## Proteins co-purified by anti-GluA1 from mouse hippocampal crude synaptosomes, wild type versus Gria1 knockout

Detergent-solubilised crude synaptosomes from mouse hippocampus were immunopurified with an antibody against the AMPA receptor subunit GluA1. The same pull-down from Gria1 knockout mice, which lack GluA1, serves as a control for proteins that bind the antibody or beads nonspecifically. Proteins enriched in the wild-type pull-down are candidate members of GluA1-containing AMPA receptor complexes.

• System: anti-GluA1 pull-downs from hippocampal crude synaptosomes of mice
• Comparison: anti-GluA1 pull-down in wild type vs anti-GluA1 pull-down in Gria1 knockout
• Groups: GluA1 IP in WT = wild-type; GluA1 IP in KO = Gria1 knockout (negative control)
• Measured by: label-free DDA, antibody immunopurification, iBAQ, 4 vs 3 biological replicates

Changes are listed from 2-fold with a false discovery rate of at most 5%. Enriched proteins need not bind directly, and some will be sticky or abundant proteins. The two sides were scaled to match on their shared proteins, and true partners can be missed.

Of 51 proteins compared, 11 were enriched.

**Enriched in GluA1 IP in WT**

| gene | protein | fold change | same direction in | q |
| --- | --- | --- | --- | --- |
| Atp1a3 | Sodium/potassium-transporting ATPase subunit alpha-3 | 33-fold | 4/4 | 2e-05 |
| Gnao1 | Guanine nucleotide-binding protein G(o) subunit alpha | 8.8-fold | 4/4 | 0.0009 |
| Atp1b1 | Sodium/potassium-transporting ATPase subunit beta-1 | 8.2-fold | 4/4 | 0.004 |
| Gnb1 | Guanine nucleotide-binding protein G(I)/G(S)/G(T) subunit beta-1 | 4.4-fold | 4/4 | 0.007 |

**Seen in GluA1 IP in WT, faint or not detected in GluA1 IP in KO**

| gene name | name | replicates detected |
| --- | --- | --- |
| Prrt1 | Proline-rich transmembrane protein 1 | 4/4 |
| Cnih2 | Protein cornichon homolog 2 | 4/4 |
| Cacng8 | Voltage-dependent calcium channel gamma-8 subunit | 4/4 |
| Gria1 | Glutamate receptor | 4/4 |
| Frrs1l | DOMON domain-containing protein FRRS1L | 4/4 |
| Shisa9 | Protein shisa-9 | 4/4 |
| Atp2a2/Atp2a1 | Sarcoplasmic/endoplasmic reticulum calcium ATPase 2 | 4/4 |

Besides GluA1 itself, the proteins detected only in the wild-type pull-down include established AMPA receptor auxiliary subunits: TARP-γ8 (Cacng8), SynDIG4 (Prrt1), cornichon-2, FRRS1L and Shisa9, along with the SERCA calcium pump (Atp2a2/Atp2a1). The Na+/K+-ATPase subunits and G-protein subunits that are also enriched are abundant synaptic membrane proteins, and the pull-down does not distinguish direct from indirect association.